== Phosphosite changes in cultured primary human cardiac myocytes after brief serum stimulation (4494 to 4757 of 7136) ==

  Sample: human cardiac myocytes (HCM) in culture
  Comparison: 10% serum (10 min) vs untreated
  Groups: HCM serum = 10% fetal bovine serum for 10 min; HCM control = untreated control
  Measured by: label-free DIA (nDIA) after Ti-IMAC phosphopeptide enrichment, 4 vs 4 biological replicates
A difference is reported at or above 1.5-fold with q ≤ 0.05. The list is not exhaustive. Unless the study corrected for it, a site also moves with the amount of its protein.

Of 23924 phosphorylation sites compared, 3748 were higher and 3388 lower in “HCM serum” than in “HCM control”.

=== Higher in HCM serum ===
Gene	Residue	Accession	Name	Fold change	Same direction in
DCAF10	S349	Q5QP82	DDB1- and CUL4-associated factor 10	2.5-fold	4/4
FAM13A	Y656	O94988	Protein FAM13A	2.5-fold	4/4
CARHSP1	T23	Q9Y2V2	Calcium-regulated heat-stable protein 1	2.5-fold	4/4
TNS2	T910	Q63HR2	Tensin-2	2.5-fold	4/4
MAP1B	S1520	P46821	Microtubule-associated protein 1B	2.5-fold	4/4
GPRASP1	S813	Q5JY77	G-protein coupled receptor-associated sorting protein 1	2.5-fold	4/4
SGPP1	S101	Q9BX95	Sphingosine-1-phosphate phosphatase 1	2.5-fold	4/4
ZFYVE16	S845	Q7Z3T8	Zinc finger FYVE domain-containing protein 16	2.5-fold	4/4
BMP2K	S1111	Q9NSY1	BMP-2-inducible protein kinase	2.5-fold	4/4
NUMA1	T2000	Q14980	Nuclear mitotic apparatus protein 1	2.5-fold	4/4
PLEC	S4054	Q15149	Plectin	2.5-fold	4/4
EP300	S12	Q09472	Histone acetyltransferase p300	2.5-fold	4/4
GIT1	S508	Q9Y2X7	ARF GTPase-activating protein GIT1	2.5-fold	4/4
SORBS3	T585	O60504	Vinexin	2.5-fold	4/4
PSMF1	S153	Q92530	Proteasome inhibitor PI31 subunit	2.5-fold	4/4
HMGB1	S35	P09429	High mobility group protein B1	2.5-fold	4/4
AMMECR1L	S74	Q6DCA0	AMMECR1-like protein	2.5-fold	4/4
PLPP3	S297	O14495	Phospholipid phosphatase 3	2.5-fold	4/4
DOCK7	S896	Q96N67	Dedicator of cytokinesis protein 7	2.5-fold	4/4
HDAC3	S74	O15379	Histone deacetylase 3	2.5-fold	4/4
WDR33	S1279	Q9C0J8	pre-mRNA 3' end processing protein WDR33	2.5-fold	4/4
ITPR1	T83	Q14643	Inositol 1,4,5-trisphosphate-gated calcium channel ITPR1	2.5-fold	4/4
PLA2G4A	S729	P47712	Cytosolic phospholipase A2	2.5-fold	4/4
AKAP13	S2709	Q12802	A-kinase anchor protein 13	2.5-fold	4/4
XIRP1	S295	Q702N8	Xin actin-binding repeat-containing protein 1	2.5-fold	4/4
MACF1	S3298	Q9UPN3	Microtubule-actin cross-linking factor 1, isoforms 1/2/3/4/5	2.5-fold	4/4
DAB2IP	S1108	Q5VWQ8	Disabled homolog 2-interacting protein	2.5-fold	4/4
DCP1A	S315	Q9NPI6	mRNA-decapping enzyme 1A	2.5-fold	4/4
CDAN1	S277	Q8IWY9	Codanin-1	2.5-fold	4/4
G3BP1	S250	Q13283	Ras GTPase-activating protein-binding protein 1	2.5-fold	4/4
RB1	S624	P06400	Retinoblastoma-associated protein	2.5-fold	4/4
SEC61B	S49	P60468	Protein transport protein Sec61 subunit beta	2.5-fold	4/4
AHNAK	T4766	Q09666	Neuroblast differentiation-associated protein AHNAK	2.5-fold	4/4
SRGAP3	S858	O43295	SLIT-ROBO Rho GTPase-activating protein 3	2.5-fold	4/4
PLPP6	S26	Q8IY26	Polyisoprenoid diphosphate/phosphate phosphohydrolase PLPP6	2.5-fold	4/4
SRSF4	S179	Q08170	Serine/arginine-rich splicing factor 4	2.5-fold	4/4
RFX7	S1178	Q2KHR2	DNA-binding protein RFX7	2.5-fold	4/4
MTMR14	S530	Q8NCE2	Phosphatidylinositol-3,5-bisphosphate 3-phosphatase MTMR14	2.5-fold	4/4
ATP1A1	S16	P05023	Sodium/potassium-transporting ATPase subunit alpha-1	2.5-fold	4/4
MCRS1	S108	Q96EZ8	Microspherule protein 1	2.5-fold	4/4
PKN2	S310	Q16513	Serine/threonine-protein kinase N2	2.5-fold	4/4
CAVIN3	S136	Q969G5	Caveolae-associated protein 3	2.5-fold	4/4
ANAPC1	S555	Q9H1A4	Anaphase-promoting complex subunit 1	2.5-fold	4/4
NHSL2	S1034	Q5HYW2	NHS-like protein 2	2.5-fold	4/4
LARP1	S1089	Q6PKG0	La-related protein 1	2.5-fold	4/4
TOM1L2	S160	Q6ZVM7	TOM1-like protein 2	2.5-fold	4/4
LPP	S313	Q93052	Lipoma-preferred partner	2.5-fold	4/4
PHACTR2	S560	O75167	Phosphatase and actin regulator 2	2.5-fold	4/4
PACS1	S417	Q6VY07	Phosphofurin acidic cluster sorting protein 1	2.5-fold	4/4
HBS1L	S117	Q9Y450	HBS1-like protein	2.5-fold	4/4
GLCCI1	S277	Q86VQ1	Glucocorticoid-induced transcript 1 protein	2.5-fold	4/4
USP5	S783	P45974	Ubiquitin carboxyl-terminal hydrolase 5	2.5-fold	4/4
STXBP5	S1058	Q5T5C0	Syntaxin-binding protein 5	2.5-fold	4/4
ERBB2	S1107	P04626	Receptor tyrosine-protein kinase erbB-2	2.5-fold	4/4
SCYL1	S559	Q96KG9	N-terminal kinase-like protein	2.5-fold	4/4
ZNF747	S141	Q9BV97	Zinc finger protein 747	2.5-fold	4/4
DCTN1	S105	Q14203	Dynactin subunit 1	2.5-fold	4/4
TNKS1BP1	T131	Q9C0C2	182 kDa tankyrase-1-binding protein	2.5-fold	4/4
OTUD4	S416	Q01804	OTU domain-containing protein 4	2.5-fold	4/4
BRWD1	S696	Q9NSI6	Bromodomain and WD repeat-containing protein 1	2.5-fold	4/4
SRSF11	S207	Q05519	Serine/arginine-rich splicing factor 11	2.5-fold	4/4
MSN	S407	P26038	Moesin	2.5-fold	4/4
PEAK1	S572	Q9H792	Inactive tyrosine-protein kinase PEAK1	2.5-fold	4/4
HEG1	S1359	Q9ULI3	Protein HEG homolog 1	2.5-fold	4/4
ZNF777	S47	Q9ULD5	Zinc finger protein 777	2.5-fold	4/4
LASP1	S182	Q14847	LIM and SH3 domain protein 1	2.5-fold	4/4
GPR137B	S330	O60478	Integral membrane protein GPR137B	2.5-fold	4/4
DCAF10	S36	Q5QP82	DDB1- and CUL4-associated factor 10	2.5-fold	4/4
HDAC7	S464	Q8WUI4	Histone deacetylase 7	2.5-fold	4/4
GPRIN1	S776	Q7Z2K8	G protein-regulated inducer of neurite outgrowth 1	2.5-fold	4/4
MN1	S1007	Q10571	Transcriptional activator MN1	2.5-fold	4/4
FCHSD2	S675	O94868	F-BAR and double SH3 domains protein 2	2.5-fold	4/4
TRRAP	S2051	Q9Y4A5	Transformation/transcription domain-associated protein	2.5-fold	4/4
SYNPO2	S604	Q9UMS6	Synaptopodin-2	2.5-fold	4/4
NUP153	S338	P49790	Nuclear pore complex protein Nup153	2.5-fold	4/4
PRKRA	S167	O75569	Interferon-inducible double-stranded RNA-dependent protein kinase activator A	2.5-fold	4/4
STAU2	S416	Q9NUL3	Double-stranded RNA-binding protein Staufen homolog 2	2.5-fold	4/4
TCF12	S98	Q99081	Transcription factor 12	2.5-fold	4/4
NBEAL2	T1869	Q6ZNJ1	Neurobeachin-like protein 2	2.5-fold	4/4
TMEM51	T234	Q9NW97	Transmembrane protein 51	2.5-fold	4/4
TNKS1BP1	S228	Q9C0C2	182 kDa tankyrase-1-binding protein	2.5-fold	4/4
TMEM131	S1863	Q92545	Transmembrane protein 131	2.5-fold	4/4
TBC1D4	S341	O60343	TBC1 domain family member 4	2.5-fold	4/4
CBARP	S200	Q8N350	Voltage-dependent calcium channel beta subunit-associated regulatory protein	2.5-fold	4/4
HECTD1	S1511	Q9ULT8	E3 ubiquitin-protein ligase HECTD1	2.5-fold	4/4
RPL29	S142	P47914	Large ribosomal subunit protein eL29	2.5-fold	4/4
PHF1	S420	O43189	PHD finger protein 1	2.5-fold	4/4
CARMIL1	S1101	Q5VZK9	F-actin-uncapping protein LRRC16A	2.5-fold	4/4
PXN	S106	P49023	Paxillin	2.5-fold	4/4
KIAA0930	T293	Q6ICG6	Uncharacterized protein KIAA0930	2.5-fold	4/4
SSH1	S834	Q8WYL5	Protein phosphatase Slingshot homolog 1	2.5-fold	4/4
EPS15L1	S593	Q9UBC2	Epidermal growth factor receptor substrate 15-like 1	2.4-fold	4/4
GATA6	T515	Q92908	Transcription factor GATA-6	2.4-fold	4/4
DHX29	S71	Q7Z478	ATP-dependent RNA helicase DHX29	2.4-fold	4/4
SRGAP1	S1010	Q7Z6B7	SLIT-ROBO Rho GTPase-activating protein 1	2.4-fold	4/4
TRIT1	S431	Q9H3H1	tRNA dimethylallyltransferase	2.4-fold	4/4
FAM83G	S650	A6ND36	Protein FAM83G	2.4-fold	4/4
ZNF777	S157	Q9ULD5	Zinc finger protein 777	2.4-fold	4/4
LMNA	S404	P02545	Prelamin-A/C	2.4-fold	4/4
CRIP2	S195	P52943	Cysteine-rich protein 2	2.4-fold	4/4
AAK1	S846	Q2M2I8	AP2-associated protein kinase 1	2.4-fold	4/4
AHCYL1	S2	O43865	S-adenosylhomocysteine hydrolase-like protein 1	2.4-fold	4/4
ASH1L	S529	Q9NR48	Histone-lysine N-methyltransferase ASH1L	2.4-fold	4/4
IRS1	S616	P35568	Insulin receptor substrate 1	2.4-fold	4/4
ARHGAP20	S20	Q9P2F6	Rho GTPase-activating protein 20	2.4-fold	4/4
NES	S894	P48681	Nestin	2.4-fold	4/4
TBC1D8	S464	O95759	TBC1 domain family member 8	2.4-fold	4/4
MAP2K2	S306	P36507	Dual specificity mitogen-activated protein kinase kinase 2	2.4-fold	4/4
NPHP4	Y1052	O75161	Nephrocystin-4	2.4-fold	4/4
SALL1	S1198	Q9NSC2	Sal-like protein 1	2.4-fold	4/4
SNTB2	S129	Q13425	Beta-2-syntrophin	2.4-fold	4/4
PALM2AKAP2	S696	Q9Y2D5	PALM2-AKAP2 fusion protein	2.4-fold	4/4
SGTA	S77	O43765	Small glutamine-rich tetratricopeptide repeat-containing protein alpha	2.4-fold	4/4
PTPN14	S831	Q15678	Tyrosine-protein phosphatase non-receptor type 14	2.4-fold	4/4
FAM83H	S998	Q6ZRV2	Protein FAM83H	2.4-fold	4/4
POLR1G	S488	O15446	DNA-directed RNA polymerase I subunit RPA34	2.4-fold	4/4
SPTBN4	S2400	Q9H254	Spectrin beta chain, non-erythrocytic 4	2.4-fold	4/4
SP2	T238	Q02086	Transcription factor Sp2	2.4-fold	4/4
DLC1	S566	Q96QB1	Rho GTPase-activating protein 7	2.4-fold	4/4
XRN2	T439	Q9H0D6	5'-3' exoribonuclease 2	2.4-fold	4/4
PCNT	S2192	O95613	Pericentrin	2.4-fold	4/4
WDR74	S361	Q6RFH5	WD repeat-containing protein 74	2.4-fold	4/4
DDA1	Y35	Q9BW61	DET1- and DDB1-associated protein 1	2.4-fold	4/4
MTOR	S2478	P42345	Serine/threonine-protein kinase mTOR	2.4-fold	4/4
ZMYM2	S305	Q9UBW7	Zinc finger MYM-type protein 2	2.4-fold	4/4
FBLIM1	S222	Q8WUP2	Filamin-binding LIM protein 1	2.4-fold	4/4
ZNF446	S362	Q9NWS9	Zinc finger protein 446	2.4-fold	4/4
RPS6KA3	Y580	P51812	Ribosomal protein S6 kinase alpha-3	2.4-fold	4/4
GTF2F1	T446	P35269	General transcription factor IIF subunit 1	2.4-fold	4/4
TAB3	S492	Q8N5C8	TGF-beta-activated kinase 1 and MAP3K7-binding protein 3	2.4-fold	4/4
PNPLA6	S448	Q8IY17	Patatin-like phospholipase domain-containing protein 6	2.4-fold	4/4
PJA2	S323	O43164	E3 ubiquitin-protein ligase Praja-2	2.4-fold	4/4

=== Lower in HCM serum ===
Symbol	Residue	Accession	Protein	Fold change	Same direction in
LZTS1	S209	Q9Y250	Leucine zipper putative tumor suppressor 1	2.2-fold	4/4
NUMA1	S169	Q14980	Nuclear mitotic apparatus protein 1	2.2-fold	4/4
NOTCH2	S2115	Q04721	Neurogenic locus notch homolog protein 2	2.2-fold	4/4
NR3C1	S69	P04150	Glucocorticoid receptor	2.2-fold	4/4
GATAD2A	S107	Q86YP4	Transcriptional repressor p66-alpha	2.2-fold	4/4
CBLB	S672	Q13191	E3 ubiquitin-protein ligase CBL-B	2.2-fold	4/4
TRIM28	S19	Q13263	Transcription intermediary factor 1-beta	2.2-fold	4/4
MAP7D1	S280	Q3KQU3	MAP7 domain-containing protein 1	2.2-fold	4/4
PLXNA1	S1290	Q9UIW2	Plexin-A1	2.2-fold	4/4
PRKCD	T507	Q05655	Protein kinase C delta type	2.2-fold	4/4
ZC3HAV1	S257	Q7Z2W4	Zinc finger CCCH-type antiviral protein 1	2.2-fold	4/4
PALMD	S321	Q9NP74	Palmdelphin	2.2-fold	4/4
TGFBR2	S432	P37173	TGF-beta receptor type-2	2.2-fold	4/4
KIAA1217	S357	Q5T5P2	Sickle tail protein homolog	2.2-fold	4/4
PAG1	Y359	Q9NWQ8	Phosphoprotein associated with glycosphingolipid-enriched microdomains 1	2.2-fold	4/4
DOCK7	S946	Q96N67	Dedicator of cytokinesis protein 7	2.2-fold	4/4
DIP2A	S253	Q14689	Disco-interacting protein 2 homolog A	2.2-fold	4/4
TRPM7	S1301	Q96QT4	Transient receptor potential cation channel subfamily M member 7	2.2-fold	4/4
SH3KBP1	S445	Q96B97	SH3 domain-containing kinase-binding protein 1	2.2-fold	4/4
CCDC88A	S1675	Q3V6T2	Girdin	2.2-fold	4/4
FRMD6	S511	Q96NE9	FERM domain-containing protein 6	2.2-fold	4/4
SVIL	S1390	O95425	Supervillin	2.2-fold	4/4
ZBTB4	Y970	Q9P1Z0	Zinc finger and BTB domain-containing protein 4	2.2-fold	4/4
DENND4B	S1092	O75064	DENN domain-containing protein 4B	2.2-fold	4/4
FOXK2	T634	Q01167	Forkhead box protein K2	2.2-fold	4/4
AKAP11	S1580	Q9UKA4	A-kinase anchor protein 11	2.2-fold	4/4
TP53BP1	S630	Q12888	TP53-binding protein 1	2.2-fold	4/4
ADD3	T654	Q9UEY8	Gamma-adducin	2.2-fold	4/4
DENND2B	S98	P78524	DENN domain-containing protein 2B	2.2-fold	4/4
ZNF638	S552	Q14966	Zinc finger protein 638	2.2-fold	4/4
RNF14	S348	Q9UBS8	E3 ubiquitin-protein ligase RNF14	2.2-fold	4/4
TOPORS	S9	Q9NS56	E3 ubiquitin-protein ligase Topors	2.2-fold	4/4
ABCC1	S921	P33527	Multidrug resistance-associated protein 1	2.2-fold	4/4
DOCK7	S900	Q96N67	Dedicator of cytokinesis protein 7	2.2-fold	4/4
SOWAHC	S226	Q53LP3	Ankyrin repeat domain-containing protein SOWAHC	2.2-fold	4/4
CHMP7	S232	Q8WUX9	Charged multivesicular body protein 7	2.2-fold	4/4
DOCK7	S1438	Q96N67	Dedicator of cytokinesis protein 7	2.2-fold	4/4
PITPNM1	S300	O00562	Membrane-associated phosphatidylinositol transfer protein 1	2.2-fold	4/4
EPB41L3	S460	Q9Y2J2	Band 4.1-like protein 3	2.1-fold	4/4
CLMP	T359	Q9H6B4	CXADR-like membrane protein	2.1-fold	4/4
SIPA1L1	S162	O43166	Signal-induced proliferation-associated 1-like protein 1	2.1-fold	4/4
EHBP1	T725	Q8NDI1	EH domain-binding protein 1	2.1-fold	4/4
PRKG1	S273	Q13976	cGMP-dependent protein kinase 1	2.1-fold	4/4
TNS1	T1510	Q9HBL0	Tensin-1	2.1-fold	4/4
DCP1B	S566	Q8IZD4	mRNA-decapping enzyme 1B	2.1-fold	4/4
NCL	T121	P19338	Nucleolin	2.1-fold	4/4
SCAF1	T989	Q9H7N4	Splicing factor, arginine/serine-rich 19	2.1-fold	4/4
MAP3K3	S176	Q99759	Mitogen-activated protein kinase kinase kinase 3	2.1-fold	4/4
PRICKLE3	S475	O43900	Prickle planar cell polarity protein 3	2.1-fold	4/4
TTC7B	S202	Q86TV6	Tetratricopeptide repeat protein 7B	2.1-fold	4/4
NUFIP2	S608	Q7Z417	FMR1-interacting protein NUFIP2	2.1-fold	4/4
MTMR2	S58	Q13614	Phosphatidylinositol-3,5-bisphosphate 3-phosphatase MTMR2	2.1-fold	4/4
TP53BP1	T321	Q12888	TP53-binding protein 1	2.1-fold	4/4
HIVEP2	S2297	P31629	Transcription factor HIVEP2	2.1-fold	4/4
EXOC1	S501	Q9NV70	Exocyst complex component 1	2.1-fold	4/4
F2R	S406	P25116	Proteinase-activated receptor 1	2.1-fold	4/4
MAP3K4	T1494	Q9Y6R4	Mitogen-activated protein kinase kinase kinase 4	2.1-fold	4/4
NIPBL	S280	Q6KC79	Nipped-B-like protein	2.1-fold	4/4
KIF13B	S1391	Q9NQT8	Kinesin-like protein KIF13B	2.1-fold	4/4
SIK2	S534	Q9H0K1	Serine/threonine-protein kinase SIK2	2.1-fold	4/4
AHNAK2	S4517	Q8IVF2	Protein AHNAK2	2.1-fold	4/4
MEAK7	S440	Q6P9B6	MTOR-associated protein MEAK7	2.1-fold	4/4
RAPGEF2	S501	Q9Y4G8	Rap guanine nucleotide exchange factor 2	2.1-fold	4/4
EIF4G1	S1092	Q04637	Eukaryotic translation initiation factor 4 gamma 1	2.1-fold	4/4
RRM2	S20	P31350	Ribonucleoside-diphosphate reductase subunit M2	2.1-fold	4/4
TMF1	S160	P82094	TATA element modulatory factor	2.1-fold	4/4
INCENP	S421	Q9NQS7	Inner centromere protein	2.1-fold	4/4
REXO1	S358	Q8N1G1	RNA exonuclease 1 homolog	2.1-fold	4/4
PIKFYVE	S1544	Q9Y2I7	1-phosphatidylinositol 3-phosphate 5-kinase	2.1-fold	4/4
MYO1C	S1015	O00159	Unconventional myosin-Ic	2.1-fold	4/4
KSR1	T270	Q8IVT5	Kinase suppressor of Ras 1	2.1-fold	4/4
DLG5	S972	Q8TDM6	Disks large homolog 5	2.1-fold	4/4
NAV1	S296	Q8NEY1	Neuron navigator 1	2.1-fold	4/4
RPS27L	S78	Q71UM5	Ribosomal protein eS27-like	2.1-fold	4/4
MAP4K4	S649	O95819	Mitogen-activated protein kinase kinase kinase kinase 4	2.1-fold	4/4
BICRA	S755	Q9NZM4	BRD4-interacting chromatin-remodeling complex-associated protein	2.1-fold	4/4
IL17RA	S629	Q96F46	Interleukin-17 receptor A	2.1-fold	4/4
EVA1A	S114	Q9H8M9	Protein eva-1 homolog A	2.1-fold	4/4
PKN2	S302	Q16513	Serine/threonine-protein kinase N2	2.1-fold	4/4
HABP4	S7	Q5JVS0	Intracellular hyaluronan-binding protein 4	2.1-fold	4/4
LEMD2	S5	Q8NC56	LEM domain-containing protein 2	2.1-fold	4/4
RBSN	S578	Q9H1K0	Rabenosyn-5	2.1-fold	4/4
BMPR2	S571	Q13873	Bone morphogenetic protein receptor type-2	2.1-fold	4/4
PPFIBP2	S387	Q8ND30	Liprin-beta-2	2.1-fold	4/4
FNDC3A	S213	Q9Y2H6	Fibronectin type-III domain-containing protein 3A	2.1-fold	4/4
HIVEP2	S314	P31629	Transcription factor HIVEP2	2.1-fold	4/4
SHANK3	T1309	Q9BYB0	SH3 and multiple ankyrin repeat domains protein 3	2.1-fold	4/4
FASN	S207	P49327	Fatty acid synthase	2.1-fold	4/4
ANKLE2	S919	Q86XL3	Ankyrin repeat and LEM domain-containing protein 2	2.1-fold	4/4
ADGRA2	S982	Q96PE1	Adhesion G protein-coupled receptor A2	2.1-fold	4/4
IRS1	S323	P35568	Insulin receptor substrate 1	2.1-fold	4/4
FAM83H	S936	Q6ZRV2	Protein FAM83H	2.1-fold	4/4
KIAA0753	S564	Q2KHM9	Protein moonraker	2.1-fold	4/4
SPTBN1	T346	Q01082	Spectrin beta chain, non-erythrocytic 1	2.1-fold	4/4
SENP6	S352	Q9GZR1	Sentrin-specific protease 6	2.1-fold	4/4
YEATS2	T534	Q9ULM3	YEATS domain-containing protein 2	2.1-fold	4/4
NHSL3	S215	Q9P206	NHS-like protein 3	2.1-fold	4/4
VAMP5	T17	O95183	Vesicle-associated membrane protein 5	2.1-fold	4/4
PHLDB2	S73	Q86SQ0	Pleckstrin homology-like domain family B member 2	2.1-fold	4/4
PPFIA1	S741	Q13136	Liprin-alpha-1	2.1-fold	4/4
ANK3	T2909 and/or S2912 and/or S2914	Q12955	Ankyrin-3	2.1-fold	4/4
FBXO46	S293	Q6PJ61	F-box only protein 46	2.1-fold	4/4
MYCBP2	S2920	O75592	E3 ubiquitin-protein ligase MYCBP2	2.1-fold	4/4
MAP2	T1656	P11137	Microtubule-associated protein 2	2.1-fold	4/4
TEX2	S295	Q8IWB9	Testis-expressed protein 2	2.1-fold	4/4
MYO10	S1883	Q9HD67	Unconventional myosin-X	2.1-fold	4/4
KIAA1671	T1059	Q9BY89	Uncharacterized protein KIAA1671	2.1-fold	4/4
ARFGAP3	S428	Q9NP61	ADP-ribosylation factor GTPase-activating protein 3	2.1-fold	4/4
ROCK2	S1379	O75116	Rho-associated protein kinase 2	2.1-fold	4/4
SIPA1L1	S1603	O43166	Signal-induced proliferation-associated 1-like protein 1	2.1-fold	4/4
ARMCX2	T62	Q7L311	Armadillo repeat-containing X-linked protein 2	2.1-fold	4/4
ENTREP3	S389	P81408	Protein ENTREP3	2.1-fold	4/4
PML	S36	P29590	Protein PML	2.1-fold	4/4
SHROOM4	S729	Q9ULL8	Protein Shroom4	2.1-fold	4/4
SIK2	S358	Q9H0K1	Serine/threonine-protein kinase SIK2	2.1-fold	4/4
ZNF687	S242	Q8N1G0	Zinc finger protein 687	2.1-fold	4/4
ARHGAP23	S517	Q9P227	Rho GTPase-activating protein 23	2.1-fold	4/4
LMO7	S704	Q8WWI1	LIM domain only protein 7	2.1-fold	4/4
IL6ST	S659	P40189	Interleukin-6 receptor subunit beta	2.1-fold	4/4
ARFGEF2	S614	Q9Y6D5	Brefeldin A-inhibited guanine nucleotide-exchange protein 2	2.1-fold	4/4
DENND5A	T1079	Q6IQ26	DENN domain-containing protein 5A	2.1-fold	4/4
DENND5A	S1085	Q6IQ26	DENN domain-containing protein 5A	2.1-fold	4/4
INPP5E	S168	Q9NRR6	Phosphatidylinositol polyphosphate 5-phosphatase type IV	2.1-fold	4/4
NCOR2	T1436	Q9Y618	Nuclear receptor corepressor 2	2.1-fold	4/4
TANC2	T434	Q9HCD6	Protein TANC2	2.1-fold	4/4
DCP1A	S525	Q9NPI6	mRNA-decapping enzyme 1A	2.1-fold	4/4
AHNAK	S5577	Q09666	Neuroblast differentiation-associated protein AHNAK	2.1-fold	4/4
HSP90AA1	S476	P07900	Heat shock protein HSP 90-alpha	2.1-fold	4/4
KAT5	S86 and/or S90	Q92993	Histone acetyltransferase KAT5	2.1-fold	4/4
ZC3H4	S1269	Q9UPT8	Zinc finger CCCH domain-containing protein 4	2.1-fold	4/4
HCFC1	S6	P51610	Host cell factor 1	2.1-fold	4/4
MSL1	S126	Q68DK7	Male-specific lethal 1 homolog	2.1-fold	4/4